Ribosomal protein (I79_012943) in Cricetulus griseus

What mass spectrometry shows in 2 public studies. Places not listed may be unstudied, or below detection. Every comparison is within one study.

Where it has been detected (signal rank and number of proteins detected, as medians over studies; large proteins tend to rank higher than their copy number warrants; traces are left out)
* CHO-K1GS cells [rank 200 of 4700 (1 study)]
* CHO-K1 cells [rank 2100 of 4400 (1 study)]

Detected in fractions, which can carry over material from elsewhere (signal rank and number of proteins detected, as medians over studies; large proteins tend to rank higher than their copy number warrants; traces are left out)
* CHO cells, subcellular fractions pooled [rank 500 of 4600 (1 study)]